Title: Tryptophan aminotransferase-related protein 4 (TAR4), Arabidopsis thaliana

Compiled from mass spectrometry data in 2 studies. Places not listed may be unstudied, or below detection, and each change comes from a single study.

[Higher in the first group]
- nitrogen starvation vs control with nitrogen, in atg5 knockout [Arabidopsis thaliana plants]: quantified only in atg5 N starvation (n=4)
- nitrogen starvation vs control with nitrogen, in atg7 knockout [Arabidopsis thaliana plants]: quantified only in atg7 N starvation (n=4)
- nitrogen starvation vs control with nitrogen, in atg8 nine-gene mutant [Arabidopsis thaliana plants]: quantified only in atg8 N starvation (n=4)

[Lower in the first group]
- 10 mM KNO3 vs 1 mM KNO3, in Col-0 wild type [roots of 11-day-old Arabidopsis thaliana seedlings]: quantified only in Col-0 1 mM (n=4)